**PARVB – parvin, beta in Equus caballus**

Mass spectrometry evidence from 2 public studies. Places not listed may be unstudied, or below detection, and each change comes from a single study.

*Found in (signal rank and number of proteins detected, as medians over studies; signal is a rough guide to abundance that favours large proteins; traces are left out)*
- left ventricle | no. 780 of 4500 (1 study)
- right atrium | no. 850 of 4800 (1 study)
- right ventricle | no. 910 of 4600 (1 study)
- left atrium | no. 980 of 4500 (1 study)
- superficial digital flexor tendon | no. 2100 of 4600 (1 study)
- deep digital flexor tendon | no. 2000 of 3900 (1 study)
- common digital extensor tendon | no. 2300 of 3800 (1 study)